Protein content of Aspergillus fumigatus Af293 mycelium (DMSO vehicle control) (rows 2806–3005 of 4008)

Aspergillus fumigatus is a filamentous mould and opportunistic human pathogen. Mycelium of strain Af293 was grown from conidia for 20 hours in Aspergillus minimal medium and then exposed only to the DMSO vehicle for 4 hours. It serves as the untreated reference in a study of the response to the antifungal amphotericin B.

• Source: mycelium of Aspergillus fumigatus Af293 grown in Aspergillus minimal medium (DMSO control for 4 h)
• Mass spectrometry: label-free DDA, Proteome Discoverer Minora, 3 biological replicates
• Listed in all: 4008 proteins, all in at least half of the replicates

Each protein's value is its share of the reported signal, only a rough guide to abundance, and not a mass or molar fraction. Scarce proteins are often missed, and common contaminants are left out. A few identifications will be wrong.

2806. Afu2g01780 – Ortholog(s) have cytosol, mitotic spindle, nucleolus localization — 9.6 ppm
2807. Afu1g02580 – Putative lipase — 9.6 ppm
2808. Afu7g02610 – Ortholog of Neosartorya fischeri NRRL 181 : NFIA_115320 and Aspergillus fumigatus A1163 : AFUB_089140 — 9.5 ppm
2809. Afu3g14920 – Ortholog(s) have histone methyltransferase activity (H3-K9 specific) activity — 9.5 ppm
2810. Afu1g03870 – Ortholog(s) have cytosol, nucleus localization — 9.5 ppm
2811. Afu8g04190 — 9.5 ppm
2812. Afu3g11820 – Ortholog(s) have 3'-5'-exoribonuclease activity — 9.5 ppm
2813. Afu3g11090 — 9.5 ppm
2814. Afu5g12880 — 9.5 ppm
2815. Afu4g06760 — 9.4 ppm
2816. Afu4g10330 – Ortholog(s) have protein farnesyltransferase activity, role in protein farnesylation and cytosol, nucleus, protein farnesyltransferase complex localization — 9.4 ppm
2817. Afu3g03440 – Putative siderophore transporter — 9.4 ppm
2818. Afu5g01840 – protein of unknown function — 9.4 ppm
2819. Afu3g13300 – Ortholog of Neosartorya fischeri NRRL 181 : NFIA_064050, Aspergillus fumigatus A1163 : AFUB_035900 and Aspergillus clavatus NRRL 1 : ACLA_041010 — 9.4 ppm
2820. Afu3g11900 – Ortholog(s) have alcohol dehydrogenase (NADP+) activity, hydroxymethylfurfural reductase (NADH) activity, hydroxymethylfurfural reductase (NADPH) activity — 9.4 ppm
2821. Afu1g01530 — 9.4 ppm
2822. Afu2g11190 — 9.4 ppm
2823. Afu1g04700 – Has domain(s) with predicted GTP binding, guanyl-nucleotide exchange factor activity, role in regulation of small GTPase mediated signal transduction, smal — 9.4 ppm
2824. Afu5g01800 – DNA repair protein — 9.4 ppm
2825. Afu3g12490 — 9.4 ppm
2826. Afu3g09380 – Ortholog(s) have cytosol, nucleus localization — 9.4 ppm
2827. Afu1g00500 – FMN dependent dehydrogenase — 9.3 ppm
2828. Afu6g00290 – Has domain(s) with predicted catalytic activity, pyridoxal phosphate binding activity and role in biosynthetic process — 9.3 ppm
2829. Afu1g02020 – Ortholog(s) have cytosol, nucleolus localization — 9.3 ppm
2830. Afu5g11550 – Ortholog(s) have double-stranded DNA 5'-3' exodeoxyribonuclease activity, single-stranded DNA endodeoxyribonuclease activity, tRNA (m5U54) methyltransferas — 9.3 ppm
2831. Afu8g05720 — 9.3 ppm
2832. Afu6g12670 — 9.3 ppm
2833. Afu1g09180 – Has domain(s) with predicted role in histone modification, transcription elongation from RNA polymerase II promoter and Cdc73/Paf1 complex localization — 9.3 ppm
2834. Afu2g14590 – MFS monosaccharide transporter — 9.3 ppm
2835. Afu2g09750 — 9.3 ppm
2836. Afu8g04460 — 9.3 ppm
2837. Afu3g07690 — 9.3 ppm
2838. Afu2g01360 – Ortholog(s) have methionine-R-sulfoxide reductase activity, role in cellular response to oxidative stress and cytoplasm, nucleus localization — 9.2 ppm
2839. Afu2g00740 — 9.2 ppm
2840. Afu5g11360 – Ortholog(s) have role in Golgi to vacuole transport, protein targeting to vacuole and AP-3 adaptor complex localization — 9.2 ppm
2841. Afu3g09900 – Ortholog(s) have GTPase activator activity — 9.1 ppm
2842. Afu3g06080 — 9.1 ppm
2843. Afu6g10520 – Has domain(s) with predicted oxidoreductase activity and role in metabolic process — 9.1 ppm
2844. Afu2g01880 – Has domain(s) with predicted protein tyrosine phosphatase activity and role in protein dephosphorylation — 9.1 ppm
2845. Afu3g11200 — 9.1 ppm
2846. Afu2g02690 – Fungal specific transcription factor, putative — 9.1 ppm
2847. Afu7g04230 – Ortholog(s) have endoplasmic reticulum, fungal-type vacuole membrane localization — 9.1 ppm
2848. Afu1g04400 — 9.1 ppm
2849. Afu5g07260 – COP9 signalosome subunit, putative — 9.1 ppm
2850. Afu1g04290 – Ortholog(s) have role in cellular response to arsenic-containing substance and endoplasmic reticulum, plasma membrane localization — 9 ppm
2851. Afu4g10840 – Ortholog(s) have cytosol, nucleus localization — 9 ppm
2852. Afu4g10580 — 9 ppm
2853. Afu4g04430 — 8.9 ppm
2854. Afu3g00640 – Protein of unknown function identified by mass spectrometry — 8.9 ppm
2855. Afu2g14460 – Has domain(s) with predicted oxidoreductase activity and role in metabolic process — 8.9 ppm
2856. Afu7g04660 — 8.9 ppm
2857. Afu4g06400 — 8.9 ppm
2858. Afu5g05980 – Ortholog(s) have calmodulin-dependent protein kinase activity — 8.9 ppm
2859. Afu3g02280 – Putative alpha,alpha-trehalose glucohydrolase — 8.9 ppm
2860. Afu1g03460 — 8.9 ppm
2861. Afu5g09520 – Ortholog(s) have role in cellular protein localization and Golgi apparatus, cytosol localization — 8.9 ppm
2862. Afu6g14120 — 8.9 ppm
2863. Afu4g12900 — 8.9 ppm
2864. Afu5g10590 – Ortholog(s) have plasma membrane localization — 8.8 ppm
2865. Afu8g00380 – Fumagillin biosynthesis acyltransferase — 8.8 ppm
2866. Afu2g13380 – Ortholog(s) have RNA polymerase II transcription factor activity, sequence-specific DNA binding, sequence-specific DNA binding activity — 8.8 ppm
2867. Afu4g09120 – Has domain(s) with predicted GTPase activator activity, zinc ion binding activity — 8.8 ppm
2868. Afu3g13410 — 8.8 ppm
2869. Afu5g01850 – Ortholog(s) have tRNA (adenine-N1-)-methyltransferase activity, role in tRNA methylation and nucleus, tRNA (m1A) methyltransferase complex localization — 8.8 ppm
2870. Afu4g03640 – Ortholog(s) have Prp19 complex, spliceosomal complex localization — 8.8 ppm
2871. Afu1g09150 – Has domain(s) with predicted serine-type endopeptidase activity and integral component of membrane localization — 8.7 ppm
2872. Afu1g10990 – Ortholog(s) have nucleolus localization — 8.7 ppm
2873. Afu2g10000 – Ortholog(s) have cytosol localization — 8.7 ppm
2874. Afu5g06210 – Ortholog(s) have alpha-glucoside transmembrane transporter activity, maltose:proton symporter activity, sucrose:proton symporter activity — 8.7 ppm
2875. Afu5g11090 — 8.7 ppm
2876. Afu1g10490 — 8.7 ppm
2877. Afu3g03400 – Siderophore biosynthesis acetylase AceI, putative — 8.7 ppm
2878. Afu3g13270 — 8.7 ppm
2879. Afu4g08130 – Ortholog(s) have role in mitochondrial respiratory chain complex IV assembly, mitochondrial respiratory chain supercomplex assembly — 8.7 ppm
2880. Afu5g12242 – Ortholog(s) have cytosol, nucleus localization — 8.7 ppm
2881. Afu5g02530 – Has domain(s) with predicted ribokinase activity and role in D-ribose metabolic process — 8.7 ppm
2882. Afu3g09040 – Ortholog(s) have nucleus, ribosome localization — 8.7 ppm
2883. Afu1g13890 – Ortholog(s) have role in mRNA cis splicing, via spliceosome and U4/U6 x U5 tri-snRNP complex, mitotic spindle pole body localization — 8.6 ppm
2884. Afu3g00770 — 8.6 ppm
2885. Afu3g09870 – Ortholog of Aspergillus fumigatus A1163 : AFUB_039300 — 8.6 ppm
2886. Afu2g14390 — 8.6 ppm
2887. Afu5g12570 – Ortholog(s) have RNA binding activity, role in mRNA splicing, via spliceosome and Lsm1-7-Pat1 complex, U4/U6 x U5 tri-snRNP complex, U6 snRNP, cytoplasm, nucle — 8.6 ppm
2888. Afu4g09250 – Ortholog(s) have mitochondrion localization — 8.6 ppm
2889. Afu2g02490 — 8.6 ppm
2890. Afu2g02350 – Has domain(s) with predicted DNA binding, chromatin binding activity — 8.6 ppm
2891. Afu2g13000 — 8.5 ppm
2892. Afu2g17170 – Ortholog(s) have potassium:proton antiporter activity, sodium:proton antiporter activity — 8.5 ppm
2893. Afu1g14960 – Has domain(s) with predicted actin binding activity — 8.5 ppm
2894. Afu4g07600 — 8.5 ppm
2895. Afu1g03035 – Has domain(s) with predicted catalytic activity, metal ion binding, phosphoric diester hydrolase activity — 8.5 ppm
2896. Afu1g07650 – Ortholog(s) have indole-3-acetaldehyde reductase (NADH) activity, indole-3-acetaldehyde reductase (NADPH) activity, oxidoreductase activity, acting on NAD(P) — 8.5 ppm
2897. Afu1g02460 – Ortholog(s) have cytosol localization — 8.5 ppm
2898. Afu6g09450 — 8.5 ppm
2899. Afu3g06490 — 8.5 ppm
2900. Afu5g12100 – Ortholog(s) have rRNA (guanine) methyltransferase activity, rRNA (uridine-2'-O-)-methyltransferase activity — 8.5 ppm
2901. Afu2g04020 – Putative alpha, alpha-trehalose phosphate synthase subunit — 8.5 ppm
2902. Afu6g02130 — 8.5 ppm
2903. Afu1g16790 — 8.4 ppm
2904. Afu8g06030 – Alpha-1,3-gluconase — 8.4 ppm
2905. Afu1g15010 – Ortholog(s) have cell division site, mitotic spindle localization — 8.4 ppm
2906. Afu1g14610 – Ortholog(s) have role in endoplasmic reticulum organization, nucleus organization and cytosol localization — 8.4 ppm
2907. Afu3g04160 – Ortholog(s) have endoplasmic reticulum, extracellular region localization — 8.4 ppm
2908. Afu5g05690 – Prephenate dehydratase — 8.4 ppm
2909. Afu2g15650 – Ortholog(s) have hercynylcysteine sulfoxide synthase, hercynylselenocysteine synthase, histidine N-methyltransferase activity — 8.3 ppm
2910. Afu5g09830 – Ortholog(s) have role in cellular iron ion homeostasis and mitochondrion localization — 8.3 ppm
2911. Afu2g11970 – Ortholog(s) have calcium-dependent phospholipase A2 activity, role in phospholipid metabolic process and mitochondrial intermembrane space localization — 8.3 ppm
2912. Afu6g02070 – Ortholog(s) have ATPase activity, coupled to transmembrane movement of ions, phosphorylative mechanism, phospholipid-translocating ATPase activity — 8.3 ppm
2913. Afu6g07580 — 8.2 ppm
2914. Afu4g07800 – Ortholog(s) have CAAX-protein geranylgeranyltransferase activity, protein farnesyltransferase activity — 8.2 ppm
2915. Afu3g04060 – Ortholog(s) have role in late endosome to vacuole transport via multivesicular body sorting pathway and endosome localization — 8.2 ppm
2916. Afu1g07610 – Ortholog(s) have role in protein import into peroxisome matrix — 8.2 ppm
2917. Afu4g13160 — 8.2 ppm
2918. Afu2g08860 – Ortholog(s) have cytosol, exosome (RNase complex), nucleus localization — 8.1 ppm
2919. Afu4g12490 — 8.1 ppm
2920. Afu3g07900 – Glycoside hydrolase Sph3 — 8.1 ppm
2921. Afu5g05940 – Has domain(s) with predicted aminoacyl-tRNA hydrolase activity — 8.1 ppm
2922. Afu1g08830 — 8.1 ppm
2923. Afu4g04170 – Has domain(s) with predicted carbon-nitrogen ligase activity, with glutamine as amido-N-donor activity — 8.1 ppm
2924. Afu6g10330 – Ortholog(s) have GTPase activity, role in cellular protein localization, exit from mitosis, mitotic M phase, positive regulation of barrier septum a — 8.1 ppm
2925. Afu5g11350 – Ortholog(s) have role in attachment of mitotic spindle microtubules to kinetochore and NMS complex, Ndc80 complex, condensed nuclear chromosome kinetochore, — 8.1 ppm
2926. Afu7g02220 — 8.1 ppm
2927. Afu7g06380 – Putative maltase — 8 ppm
2928. Afu1g12150 – Ortholog(s) have guanosine-diphosphatase activity, uridine-diphosphatase activity — 8 ppm
2929. Afu1g06100 – Ortholog(s) have glutathione disulfide oxidoreductase activity, glutathione peroxidase activity, glutathione transferase activity — 8 ppm
2930. Afu1g03410 – Ortholog(s) have cytosol, nucleus localization — 8 ppm
2931. Afu3g09750 — 8 ppm
2932. Afu5g02780 – Putative mitochondrial nicotinamide nucleotide transhydrogenase subunit — 8 ppm
2933. Afu2g05090 — 8 ppm
2934. Afu3g08730 – Ortholog(s) have ubiquitin-specific protease activity and role in endocytosis, protein deubiquitination, protein targeting to vacuole involved — 8 ppm
2935. Afu5g02920 – Ortholog(s) have NAD+ binding, sequence-specific DNA binding activity, role in nitrogen catabolite repression of transcription from RNA polymerase II promoter, — 8 ppm
2936. Afu1g13940 – Predicted adhesin-like protein — 8 ppm
2937. Afu3g09830 – Ortholog of Neosartorya fischeri NRRL 181 : NFIA_067470 and Aspergillus fumigatus A1163 : AFUB_039340 — 7.9 ppm
2938. Afu3g06650 — 7.9 ppm
2939. Afu4g12740 – Has domain(s) with predicted tRNA (adenine-N1-)-methyltransferase activity, role in tRNA methylation and tRNA (m1A) methyltransferase complex localization — 7.9 ppm
2940. Afu3g08850 — 7.9 ppm
2941. Afu5g14050 – Has domain(s) with predicted catalytic activity and membrane localization — 7.9 ppm
2942. Afu6g08430 — 7.9 ppm
2943. Afu2g11120 – Gliotoxin thiomethyltransferase — 7.9 ppm
2944. Afu4g08490 – Putative acyl-CoA dehydrogenase — 7.9 ppm
2945. Afu2g07780 – Has domain(s) with predicted catalytic activity and role in metabolic process — 7.8 ppm
2946. Afu1g09420 – Ortholog of A. nidulans FGSC A4 : AN1347, Aspergillus wentii : Aspwe1_0024553, Aspergillus sydowii : Aspsy1_0074209 and Aspergillus terreus NIH2624 : ATET_08565 — 7.8 ppm
2947. Afu1g15030 – Ortholog(s) have nucleolus localization — 7.8 ppm
2948. Afu3g07220 – Has domain(s) with predicted transferase activity, transferring glycosyl groups activity and membrane localization — 7.8 ppm
2949. Afu2g04110 — 7.8 ppm
2950. Afu3g03640 – Putative siderophore iron transporter — 7.8 ppm
2951. Afu2g14800 – Has domain(s) with predicted protein dimerization activity — 7.8 ppm
2952. Afu4g07760 – Ortholog(s) have L-arginine transmembrane transporter activity, L-histidine transmembrane transporter activity, L-lysine transmembrane transporter activity — 7.8 ppm
2953. Afu1g05110 — 7.7 ppm
2954. Afu1g15790 – Ortholog(s) have CDP-diacylglycerol-inositol 3-phosphatidyltransferase activity, role in phosphatidylinositol biosynthetic process and Golgi apparatus, i — 7.7 ppm
2955. Afu5g12560 — 7.7 ppm
2956. Afu3g09340 – Ortholog(s) have role in maturation of SSU-rRNA and cytosol, nucleolus localization — 7.7 ppm
2957. Afu5g06370 — 7.7 ppm
2958. Afu6g11470 – Serine/threonine phosphatase required for cell wall integrity, biofilm formation, adhesion and virulence — 7.7 ppm
2959. Afu5g11450 — 7.7 ppm
2960. Afu6g09930 – bZip transcription factor, putative — 7.7 ppm
2961. Afu1g07360 – Ortholog of A. nidulans FGSC A4 : AN5136, A. niger CBS 513.88 : An07g09900, Aspergillus wentii : Aspwe1_0040941 and Aspergillus sydowii : Aspsy1_0047597 — 7.7 ppm
2962. Afu7g01240 – Ortholog(s) have extracellular region localization — 7.7 ppm
2963. Afu4g07640 – Ortholog(s) have cytosol, mitochondrial ribosome, nucleus localization — 7.7 ppm
2964. Afu1g06690 – Ortholog(s) have role in maturation of SSU-rRNA and cytoplasm, nucleus localization — 7.7 ppm
2965. Afu4g14800 – Putative short chain dehydrogenase — 7.6 ppm
2966. Afu8g00120 – Ortholog of A. nidulans FGSC A4 : AN3540, AN3539, A. oryzae RIB40 : AO090038000188, AO090026000095 and Neosartorya fischeri NRRL 181 : NFIA_032270 — 7.6 ppm
2967. Afu1g17190 – Triacetylfusarinine C (TAFC) biosynthetic enoyl-CoA hydratase, putative — 7.6 ppm
2968. Afu3g13150 — 7.6 ppm
2969. Afu4g09170 – Has domain(s) with predicted role in anion transport and integral component of membrane localization — 7.6 ppm
2970. Afu2g10730 – Ortholog(s) have DNA replication origin binding, DNA-directed DNA polymerase activity, chromatin binding, single-stranded DNA binding activity — 7.6 ppm
2971. Afu7g00540 – Has domain(s) with predicted peptidase activity — 7.6 ppm
2972. Afu2g09190 — 7.5 ppm
2973. Afu1g04090 – Ortholog(s) have mitochondrion localization — 7.5 ppm
2974. Afu6g05250 — 7.5 ppm
2975. Afu4g03370 — 7.5 ppm
2976. Afu5g06000 – Ortholog(s) have histone methyltransferase activity (H3-K36 specific) activity and role in asexual reproduction, regulation of growth rate, sexual reproduction — 7.5 ppm
2977. Afu2g02820 — 7.5 ppm
2978. Afu5g09420 — 7.5 ppm
2979. Afu1g16570 – Ortholog(s) have role in mitotic spindle organization, protein localization to kinetochore, spindle localization and kinetochore localization — 7.5 ppm
2980. Afu2g13450 – Ortholog(s) have microtubule plus-end binding activity — 7.5 ppm
2981. Afu3g09330 — 7.5 ppm
2982. Afu3g11460 — 7.5 ppm
2983. Afu1g16990 – Ortholog(s) have nucleus localization — 7.4 ppm
2984. Afu4g04075 – Has domain(s) with predicted deaminase activity — 7.4 ppm
2985. Afu7g01900 – Ortholog(s) have mitochondrial outer membrane translocase complex localization — 7.4 ppm
2986. Afu2g08830 – Ortholog(s) have high-affinity nickel cation transmembrane transporter activity, role in nickel cation import across plasma membrane, regulation of urea — 7.4 ppm
2987. Afu1g11700 — 7.4 ppm
2988. Afu2g12610 — 7.4 ppm
2989. Afu2g13370 – Ortholog(s) have 1-phosphatidylinositol 4-kinase activity — 7.4 ppm
2990. Afu6g06400 — 7.4 ppm
2991. Afu6g02390 – Ortholog(s) have cytosol, nucleus localization — 7.4 ppm
2992. Afu2g14497 – Ortholog(s) have cell division site, cell tip, cytoplasm localization — 7.3 ppm
2993. Afu3g14060 – Has domain(s) with predicted palmitoyl-(protein) hydrolase activity and role in cellular protein modification process — 7.3 ppm
2994. Afu3g09770 – Has domain(s) with predicted nucleic acid binding, nucleotide binding activity — 7.3 ppm
2995. Afu6g11230 – Has domain(s) with predicted DNA binding, RNA polymerase II transcription factor activity, sequence-specific DNA binding, zinc ion binding activit — 7.3 ppm
2996. Afu4g03970 – Glycosylphosphatidylinositol (GPI)-anchor biosynthetic protein — 7.3 ppm
2997. Afu8g04840 – Protein with zinc RING finger domain involved in ER-associated degradation (ERAD) pathway — 7.2 ppm
2998. Afu2g01460 – Ortholog(s) have zinc ion transmembrane transporter activity, role in zinc II ion transport and endoplasmic reticulum localization — 7.2 ppm
2999. Afu8g01090 – Putative thioredoxin — 7.2 ppm
3000. Afu4g09360 – ATP synthase proteolipid P2 with a predicted role in oxidative phosphorylation — 7.2 ppm
3001. Afu7g00760 — 7.2 ppm
3002. Afu3g04260 – Ortholog(s) have cytoplasm, nucleus localization — 7.2 ppm
3003. Afu5g14060 – Putative Rho-type GTPase — 7.2 ppm
3004. Afu7g04520 – Dehydrin-like protein — 7.2 ppm
3005. Afu6g03640 – Ortholog(s) have role in biotin biosynthetic process and peroxisome localization — 7.2 ppm